# Homo sapiens B4DL14 (ATP synthase subunit gamma)

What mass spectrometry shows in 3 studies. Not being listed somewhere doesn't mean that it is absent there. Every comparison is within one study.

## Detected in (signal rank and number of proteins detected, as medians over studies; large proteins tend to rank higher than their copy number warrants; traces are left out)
gingival fibroblasts (Homo sapiens with Human alphaherpesvirus 1); rank 440 of 5200 (1 study)

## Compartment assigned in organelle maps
mitochondrion; HEK293 cells

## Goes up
human induced pluripotent stem cells undergoing hepatogenic differentiation | day 20 of HC3X differentiation vs day 0 undifferentiated | 2.7× (n=4)